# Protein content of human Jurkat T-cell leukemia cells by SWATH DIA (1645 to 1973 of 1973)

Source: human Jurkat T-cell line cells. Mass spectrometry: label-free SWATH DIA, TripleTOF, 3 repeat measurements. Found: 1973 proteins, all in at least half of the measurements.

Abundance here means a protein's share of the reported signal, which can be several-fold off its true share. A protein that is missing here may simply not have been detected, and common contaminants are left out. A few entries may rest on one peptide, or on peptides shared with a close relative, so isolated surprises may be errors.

gene_name,protein_name,abundance (ppm)
STAT5B,Signal transducer and activator of transcription 5B,35
NIP7,60S ribosome subunit biogenesis protein NIP7 homolog,35
NUP188,Nucleoporin NUP188,35
STAM,Signal transducing adapter molecule 1,35
UGP2,UTP--glucose-1-phosphate uridylyltransferase,35
TTC33,Tetratricopeptide repeat protein 33,35
STT3A,Dolichyl-diphosphooligosaccharide--protein glycosyltransferase subunit STT3A,35
MYBBP1A,Myb-binding protein 1A,35
GNL2,Nucleolar GTP-binding protein 2,35
PSMD10,26S proteasome non-ATPase regulatory subunit 10,35
GAK,Cyclin-G-associated kinase,35
CASP8,Caspase-8,35
RNF214,RING finger protein 214,35
LARP4,La-related protein 4,35
SART1,U4/U6.U5 tri-snRNP-associated protein 1,35
CEP85,Centrosomal protein of 85 kDa,34
IGF2R,Cation-independent mannose-6-phosphate receptor,34
STX7,Syntaxin-7,34
ATG5,Autophagy protein 5,34
SDCBP,Syntenin-1,34
ADD1,Alpha-adducin,34
MRM3,"rRNA methyltransferase 3, mitochondrial",34
PC,"Pyruvate carboxylase, mitochondrial",34
ACOX1,Peroxisomal acyl-coenzyme A oxidase 1,34
NDUFB5,"NADH dehydrogenase [ubiquinone] 1 beta subcomplex subunit 5, mitochondrial",34
HSPBP1,Hsp70-binding protein 1,34
MAP2K2,Dual specificity mitogen-activated protein kinase kinase 2,34
NAA50,N-alpha-acetyltransferase 50,34
ATP2B4,Plasma membrane calcium-transporting ATPase 4,33
UBXN4,UBX domain-containing protein 4,33
MED20,Mediator of RNA polymerase II transcription subunit 20,33
MTHFR,Methylenetetrahydrofolate reductase (NADPH),33
H2BC1,Histone H2B type 1-A,33
IQGAP2,Ras GTPase-activating-like protein IQGAP2,33
NDC1,Nucleoporin NDC1,33
VPS37A,Vacuolar protein sorting-associated protein 37A,33
BYSL,Bystin,33
CCDC90B,"Coiled-coil domain-containing protein 90B, mitochondrial",33
FAM98B,Protein FAM98B,32
UTP18,U3 small nucleolar RNA-associated protein 18 homolog,32
ECHDC1,Ethylmalonyl-CoA decarboxylase,32
SQSTM1,Sequestosome-1,32
CLASP1,CLIP-associating protein 1,32
HDAC2,Histone deacetylase 2,32
THOP1,Thimet oligopeptidase,32
XAB2,Pre-mRNA-splicing factor SYF1,32
POLR1F,DNA-directed RNA polymerase I subunit RPA43,32
POP4,Ribonuclease P protein subunit p29,32
ZPR1,Zinc finger protein ZPR1,32
IMPDH1,Inosine-5'-monophosphate dehydrogenase 1,32
TXNDC12,Thioredoxin domain-containing protein 12,32
TIPIN,TIMELESS-interacting protein,32
DPP9,Dipeptidyl peptidase 9,32
SNAP29,Synaptosomal-associated protein 29,32
ZFAND6,AN1-type zinc finger protein 6,31
GBF1,Golgi-specific brefeldin A-resistance guanine nucleotide exchange factor 1,31
KPNA2,Importin subunit alpha-1,31
EPS15,Epidermal growth factor receptor substrate 15,31
PUS1,Pseudouridylate synthase 1 homolog,31
MED26,Mediator of RNA polymerase II transcription subunit 26,31
BAG1,BAG family molecular chaperone regulator 1,31
GPN1,GPN-loop GTPase 1,31
PDK1,"[Pyruvate dehydrogenase (acetyl-transferring)] kinase isozyme 1, mitochondrial",31
NOSIP,Nitric oxide synthase-interacting protein,31
ATXN10,Ataxin-10,31
GTF3C1,General transcription factor 3C polypeptide 1,31
ZNF384,Zinc finger protein 384,31
ANKRD17,Ankyrin repeat domain-containing protein 17,31
ASNS,Asparagine synthetase [glutamine-hydrolyzing],31
MPST,3-mercaptopyruvate sulfurtransferase,31
VAMP2,Vesicle-associated membrane protein 2,30
SERPINB1,Leukocyte elastase inhibitor,30
XPOT,Exportin-T,30
MICAL1,[F-actin]-monooxygenase MICAL1,30
NCAPH2,Condensin-2 complex subunit H2,30
GLMN,Glomulin,30
PSMD5,26S proteasome non-ATPase regulatory subunit 5,30
P4HA1,Prolyl 4-hydroxylase subunit alpha-1,30
FAM136A,Protein FAM136A,30
SEC16A,Protein transport protein Sec16A,30
MED6,Mediator of RNA polymerase II transcription subunit 6,30
INTS4,Integrator complex subunit 4,30
RDH13,Retinol dehydrogenase 13,30
RBMX2,"RNA-binding motif protein, X-linked 2",30
BROX,BRO1 domain-containing protein BROX,29
RAB8B,Ras-related protein Rab-8B,29
SMARCC1,SWI/SNF complex subunit SMARCC1,29
TMED2,Transmembrane emp24 domain-containing protein 2,29
WDR18,WD repeat-containing protein 18,29
DPF2,Zinc finger protein ubi-d4,29
PELP1,"Proline-, glutamic acid- and leucine-rich protein 1",29
GFPT1,Glutamine--fructose-6-phosphate aminotransferase [isomerizing] 1,29
IPO7,Importin-7,29
RSRC2,Arginine/serine-rich coiled-coil protein 2,29
MRPL17,Large ribosomal subunit protein bL17m,28
RAP1A,Ras-related protein Rap-1A,28
LNPK,Endoplasmic reticulum junction formation protein lunapark,28
RAB11FIP1,Rab11 family-interacting protein 1,28
SCML2,Sex comb on midleg-like protein 2,28
PSMG1,Proteasome assembly chaperone 1,28
PYM1,Partner of Y14 and mago,28
PRKCB,Protein kinase C beta type,28
ARFGAP3,ADP-ribosylation factor GTPase-activating protein 3,27
WASHC2A,WASH complex subunit 2A,27
CEP97,Centrosomal protein of 97 kDa,27
PGAM5,"Serine/threonine-protein phosphatase PGAM5, mitochondrial",27
RABGGTA,Geranylgeranyl transferase type-2 subunit alpha,27
RAD23B,UV excision repair protein RAD23 homolog B,27
CNOT11,CCR4-NOT transcription complex subunit 11,27
RPUSD2,Pseudouridylate synthase RPUSD2,27
MRPL23,Large ribosomal subunit protein uL23m,27
BID,BH3-interacting domain death agonist,27
GLA,Alpha-galactosidase A,27
BUD31,Protein BUD31 homolog,27
BCCIP,BRCA2 and CDKN1A-interacting protein,27
METTL13,eEF1A lysine and N-terminal methyltransferase,27
GINS4,DNA replication complex GINS protein SLD5,27
CHD8,Chromodomain-helicase-DNA-binding protein 8,27
RIOK1,Serine/threonine-protein kinase RIO1,27
PRKAG1,5'-AMP-activated protein kinase subunit gamma-1,27
LIMD1,LIM domain-containing protein 1,26
GEMIN8,Gem-associated protein 8,26
LAS1L,Ribosomal biogenesis protein LAS1L,26
INTS14,Integrator complex subunit 14,26
GOSR1,Golgi SNAP receptor complex member 1,26
UROD,Uroporphyrinogen decarboxylase,26
FXR1,RNA-binding protein FXR1,26
ASAH1,Acid ceramidase,26
COMTD1,Catechol O-methyltransferase domain-containing protein 1,26
PCM1,Pericentriolar material 1 protein,26
MRPL14,Large ribosomal subunit protein uL14m,26
VAMP4,Vesicle-associated membrane protein 4,26
GSTZ1,Maleylacetoacetate isomerase,26
URB1,Nucleolar pre-ribosomal-associated protein 1,26
NUP107,Nuclear pore complex protein Nup107,26
RRP8,Ribosomal RNA-processing protein 8,26
CTCF,Transcriptional repressor CTCF,26
FECH,"Ferrochelatase, mitochondrial",26
EXOC4,Exocyst complex component 4,26
DHX16,Pre-mRNA-splicing factor ATP-dependent RNA helicase DHX16,25
PEX19,Peroxisomal biogenesis factor 19,25
GSE1,Genetic suppressor element 1,25
PRP4K,Serine/threonine-protein kinase PRP4 homolog,25
SMCHD1,Structural maintenance of chromosomes flexible hinge domain-containing protein 1,25
LENG1,Leukocyte receptor cluster member 1,25
COPG2,Coatomer subunit gamma-2,25
MRGBP,MRG/MORF4L-binding protein,25
TUBB4A,Tubulin beta-4A chain,25
NTMT1,N-terminal Xaa-Pro-Lys N-methyltransferase 1,25
PHIP,PH-interacting protein,25
BRAT1,Integrator complex assembly factor BRAT1,25
QPRT,Nicotinate-nucleotide pyrophosphorylase [carboxylating],25
STXBP2,Syntaxin-binding protein 2,25
NELFE,Negative elongation factor E,24
CHERP,Calcium homeostasis endoplasmic reticulum protein,24
PI4K2A,Phosphatidylinositol 4-kinase type 2-alpha,24
BTAF1,TATA-binding protein-associated factor 172,24
GPD1L,Glycerol-3-phosphate dehydrogenase 1-like protein,24
IFI35,Interferon-induced 35 kDa protein,24
MED17,Mediator of RNA polymerase II transcription subunit 17,24
POLR3D,DNA-directed RNA polymerase III subunit RPC4,24
PPP1R9B,Neurabin-2,24
TSG101,Tumor susceptibility gene 101 protein,24
MMAB,Corrinoid adenosyltransferase MMAB,24
H3-3A,Histone H3.3,24
PRRC1,Protein PRRC1,24
HIRIP3,HIRA-interacting protein 3,24
TRIM26,Tripartite motif-containing protein 26,24
THOC7,THO complex subunit 7,24
METTL16,RNA N(6)-adenosine-methyltransferase METTL16,23
ANKHD1,Ankyrin repeat and KH domain-containing protein 1,23
AAK1,AP2-associated protein kinase 1,23
UTP20,Small subunit processome component 20 homolog,23
SUCLG2,"Succinate--CoA ligase [GDP-forming] subunit beta, mitochondrial",23
VAMP7,Vesicle-associated membrane protein 7,23
TRIP11,Thyroid receptor-interacting protein 11,23
TLE3,Transducin-like enhancer protein 3,23
CPVL,Probable serine carboxypeptidase CPVL,23
PPM1A,Protein phosphatase 1A,23
MAPKAPK2,MAP kinase-activated protein kinase 2,23
TANGO2,Transport and Golgi organization protein 2 homolog,23
FCF1,rRNA-processing protein FCF1 homolog,22
CNOT1,CCR4-NOT transcription complex subunit 1,22
FMR1,Fragile X messenger ribonucleoprotein 1,22
RAB3GAP2,Rab3 GTPase-activating protein non-catalytic subunit,22
RRM1,Ribonucleoside-diphosphate reductase large subunit,22
SPAG7,Sperm-associated antigen 7,22
TCF3,Transcription factor E2-alpha,22
CDC42BPA,Serine/threonine-protein kinase MRCK alpha,22
MMGT1,ER membrane protein complex subunit 5,22
PRKACA,cAMP-dependent protein kinase catalytic subunit alpha,22
CPNE3,Copine-3,22
EIF2B4,Translation initiation factor eIF2B subunit delta,21
USE1,Vesicle transport protein USE1,21
LRWD1,Leucine-rich repeat and WD repeat-containing protein 1,21
RAD21,Double-strand-break repair protein rad21 homolog,21
GNA11,Guanine nucleotide-binding protein subunit alpha-11,21
VTI1A,Vesicle transport through interaction with t-SNAREs homolog 1A,21
IKBKG,NF-kappa-B essential modulator,21
MPG,DNA-3-methyladenine glycosylase,21
AGPAT5,1-acyl-sn-glycerol-3-phosphate acyltransferase epsilon,21
FLYWCH2,FLYWCH family member 2,21
HAUS4,HAUS augmin-like complex subunit 4,20
STAU2,Double-stranded RNA-binding protein Staufen homolog 2,20
HIKESHI,Protein Hikeshi,20
BRD2,Bromodomain-containing protein 2,20
DNAJC8,DnaJ homolog subfamily C member 8,20
WDR76,WD repeat-containing protein 76,20
UBE3A,Ubiquitin-protein ligase E3A,20
CEBPZ,CCAAT/enhancer-binding protein zeta,20
COPS6,COP9 signalosome complex subunit 6,20
CCNK,Cyclin-K,19
TIMELESS,Protein timeless homolog,19
VPS37B,Vacuolar protein sorting-associated protein 37B,19
GTF2E2,Transcription initiation factor IIE subunit beta,19
SRA1,Steroid receptor RNA activator 1,19
C9orf78,Splicing factor C9orf78,19
LRBA,Lipopolysaccharide-responsive and beige-like anchor protein,19
ARFGEF2,Brefeldin A-inhibited guanine nucleotide-exchange protein 2,19
UBE2V1,Ubiquitin-conjugating enzyme E2 variant 1,19
SCRN3,Secernin-3,19
AP2A2,AP-2 complex subunit alpha-2,19
MED15,Mediator of RNA polymerase II transcription subunit 15,19
CNOT10,CCR4-NOT transcription complex subunit 10,19
PSMC5,26S proteasome regulatory subunit 8,19
PFDN5,Prefoldin subunit 5,18
USP16,Ubiquitin carboxyl-terminal hydrolase 16,18
TRIM65,E3 ubiquitin-protein ligase TRIM65,18
BUB3,Mitotic checkpoint protein BUB3,18
ZRANB2,Zinc finger Ran-binding domain-containing protein 2,18
COPS5,COP9 signalosome complex subunit 5,18
MAEA,E3 ubiquitin-protein transferase MAEA,18
QARS1,Glutamine--tRNA ligase,18
RRP15,RRP15-like protein,18
UBTF,Nucleolar transcription factor 1,18
AHCTF1,Protein ELYS,18
DCUN1D5,DCN1-like protein 5,18
MAGEB1,Melanoma-associated antigen B1,18
LDAH,Lipid droplet-associated hydrolase,18
NUP205,Nuclear pore complex protein Nup205,17
TBL2,Transducin beta-like protein 2,17
CTU2,Cytoplasmic tRNA 2-thiolation protein 2,17
ERH,Enhancer of rudimentary homolog,17
NBAS,NBAS subunit of NRZ tethering complex,17
MAD1L1,Mitotic spindle assembly checkpoint protein MAD1,17
RRAS2,Ras-related protein R-Ras2,17
PAFAH1B1,Platelet-activating factor acetylhydrolase IB subunit beta,17
IDE,Insulin-degrading enzyme,17
SEC23A,Protein transport protein Sec23A,17
KNL1,Outer kinetochore KNL1 complex subunit KNL1,17
NCAPD3,Condensin-2 complex subunit D3,17
ESF1,ESF1 homolog,17
ORC3,Origin recognition complex subunit 3,17
MEPCE,7SK snRNA methylphosphate capping enzyme,17
TXNDC17,Thioredoxin domain-containing protein 17,17
RBM19,Probable RNA-binding protein 19,17
RBBP6,E3 ubiquitin-protein ligase RBBP6,16
GATAD2B,Transcriptional repressor p66-beta,16
YTHDF3,YTH domain-containing family protein 3,16
RTCA,RNA 3'-terminal phosphate cyclase,16
AP3D1,AP-3 complex subunit delta-1,16
ACBD3,Golgi resident protein GCP60,16
GPKOW,G-patch domain and KOW motifs-containing protein,16
NSMCE3,Non-structural maintenance of chromosomes element 3 homolog,16
DHX37,Probable ATP-dependent RNA helicase DHX37,16
METTL14,N(6)-adenosine-methyltransferase non-catalytic subunit METTL14,16
ANAPC7,Anaphase-promoting complex subunit 7,15
SNRPA,U1 small nuclear ribonucleoprotein A,15
CDK7,Cyclin-dependent kinase 7,15
CEP43,Centrosomal protein 43,15
TIA1,Cytotoxic granule associated RNA binding protein TIA1,15
DFFA,DNA fragmentation factor subunit alpha,15
BLVRB,Flavin reductase (NADPH),15
CAPN7,Calpain-7,15
IARS2,"Isoleucine--tRNA ligase, mitochondrial",15
NKAP,NF-kappa-B-activating protein,15
ATXN2,Ataxin-2,14
USP39,Ubiquitin carboxyl-terminal hydrolase 39,14
SON,Protein SON,14
RNF113A,E3 ubiquitin-protein ligase RNF113A,14
TGOLN2,Trans-Golgi network integral membrane protein 2,14
TOX,Thymocyte selection-associated high mobility group box protein TOX,14
PYCR1,"Pyrroline-5-carboxylate reductase 1, mitochondrial",14
EEF1B2,Elongation factor 1-beta,14
ZMAT2,Zinc finger matrin-type protein 2,14
COPS7B,COP9 signalosome complex subunit 7b,14
OGT,UDP-N-acetylglucosamine--peptide N-acetylglucosaminyltransferase 110 kDa subunit,14
CAPN1,Calpain-1 catalytic subunit,14
ADSL,Adenylosuccinate lyase,14
INF2,Inverted formin-2,14
NLE1,Notchless protein homolog 1,14
ZC3H13,Zinc finger CCCH domain-containing protein 13,13
CWC22,Pre-mRNA-splicing factor CWC22 homolog,13
UBAC1,Ubiquitin-associated domain-containing protein 1,13
PIK3R4,Phosphoinositide 3-kinase regulatory subunit 4,13
PURB,Transcriptional regulator protein Pur-beta,13
NDUFS3,"NADH dehydrogenase [ubiquinone] iron-sulfur protein 3, mitochondrial",13
TERF2IP,Telomeric repeat-binding factor 2-interacting protein 1,13
GIGYF2,GRB10-interacting GYF protein 2,13
RUFY1,RUN and FYVE domain-containing protein 1,12
KIFC1,Kinesin-like protein KIFC1,12
BRIX1,Ribosome biogenesis protein BRX1 homolog,12
CFAP20,Cilia- and flagella-associated protein 20,12
GCSH,"Glycine cleavage system H protein, mitochondrial",12
CEP170,Centrosomal protein of 170 kDa,11
PEPD,Xaa-Pro dipeptidase,11
TAL1,T-cell acute lymphocytic leukemia protein 1,11
HMMR,Hyaluronan mediated motility receptor,11
BUB1,Mitotic checkpoint serine/threonine-protein kinase BUB1,11
HMGN5,High mobility group nucleosome-binding domain-containing protein 5,11
KIF4A,Chromosome-associated kinesin KIF4A,11
ABRAXAS2,BRISC complex subunit Abraxas 2,11
ZKSCAN1,Zinc finger protein with KRAB and SCAN domains 1,10
INTS12,Integrator complex subunit 12,10
AGAP3,"Arf-GAP with GTPase, ANK repeat and PH domain-containing protein 3",10
CUX1,Homeobox protein cut-like 1,9.6
LAMTOR2,Ragulator complex protein LAMTOR2,8.6
DHX36,ATP-dependent DNA/RNA helicase DHX36,8.3
FANCD2,Fanconi anemia group D2 protein,8.2
KMT2A,Histone-lysine N-methyltransferase 2A,8
CTSA,Lysosomal protective protein,7.9
RAB2A,Ras-related protein Rab-2A,7.5
HNRNPH1,Heterogeneous nuclear ribonucleoprotein H,7.4
UBQLN2,Ubiquilin-2,7.1
ZNF598,E3 ubiquitin-protein ligase ZNF598,6.2
PHPT1,14 kDa phosphohistidine phosphatase,5.9
C12orf57,Protein C10,5.8
CDK5,Cyclin-dependent kinase 5,4.7
SRD5A3,Polyprenal reductase,4.3